ectA – L-2,4-diaminobutyric acid acetyltransferase in Bordetella pertussis

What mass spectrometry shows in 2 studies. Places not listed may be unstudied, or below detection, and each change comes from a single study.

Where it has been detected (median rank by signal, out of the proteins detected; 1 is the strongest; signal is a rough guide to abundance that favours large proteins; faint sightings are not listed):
cultured cells — rank 1100 of 2300 (1 study)

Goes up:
hfq deletion vs wild type, both in iron-depleted medium — Bordetella pertussis Tohama I cultured in Steiner-Scholte medium — quantified only in hfq mutant iron-depleted (n=4)
50 mM MgSO4 modulating conditions vs non-modulating conditions, in wild type — Bordetella pertussis Tohama I cells grown in Stainer-Scholte medium — 1.6x (n=5)

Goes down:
iron-depleted vs iron-replete medium, wild type — Bordetella pertussis Tohama I cultured in Steiner-Scholte medium — quantified only in WT iron-replete (n=4)